**At2g36360 AT2G36360 protein in Arabidopsis thaliana**

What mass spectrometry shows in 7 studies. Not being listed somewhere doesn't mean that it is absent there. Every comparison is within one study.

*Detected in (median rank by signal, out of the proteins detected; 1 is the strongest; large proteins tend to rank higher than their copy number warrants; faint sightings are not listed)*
- seed [no. 4100 of 7800 (1 study)]
- whole plant [no. 4300 of 8500 (2 studies, 1500 to 7000)]
- root [no. 4000 of 7100 (2 studies, 3700 to 4300)]
- seedling [no. 4600 of 6800 (1 study)]

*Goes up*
- 12-day-old Arabidopsis thaliana seedlings; snap33-1 mutant vs wild type: 1.8× (n=3)

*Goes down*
- Arabidopsis thaliana Col-0 plants; nitrogen starvation vs control with nitrogen: 4.5× (n=4)
- Arabidopsis thaliana plants; nitrogen starvation vs control with nitrogen, in atg5 knockout: 4.4× (n=4)